## PA4916 Nudix hydrolase domain-containing protein, Pseudomonas aeruginosa

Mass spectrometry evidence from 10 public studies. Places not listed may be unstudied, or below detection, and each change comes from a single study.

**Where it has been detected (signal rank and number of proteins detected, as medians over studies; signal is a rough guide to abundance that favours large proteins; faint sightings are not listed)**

* cultured cells	#1200 of 3100 (8 studies, middle half 870 to 1600)
* cultured cells (Pseudomonas aeruginosa with Pseudomonas phage phiKZ)	#1600 of 3000 (2 studies, 1100 to 2200)
* cultured cells (Pseudomonas aeruginosa with Pseudomonas phage WCHPA-P1)	#1800 of 3400 (1 study)

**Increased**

* Pseudomonas aeruginosa clinical isolate LESB58 grown in cation-adjusted Mueller-Hinton broth; hydrogen peroxide (2 h) vs untreated 2 h control: 1.8× (n=4)

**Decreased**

* Pseudomonas aeruginosa clinical isolate LESB58 grown in cation-adjusted Mueller-Hinton broth; carbenicillin (4 h) vs untreated 4 h control: 1.7× (n=4)
* Pseudomonas aeruginosa cultured in LB medium to early stationary phase; oxaborole-resistant mutant 5 vs wild type: 1.6× (n=4)
* Pseudomonas aeruginosa cultured in LB medium to early stationary phase; oxaborole-resistant mutant 7 vs wild type: 1.8× (n=4)
* Pseudomonas aeruginosa cultured in LB medium to early stationary phase; oxaborole-resistant mutant 10 vs wild type: 1.7× (n=4)
* Pseudomonas aeruginosa cultured in LB medium to early stationary phase; oxaborole-resistant mutant 11 vs wild type: 2.2× (n=4)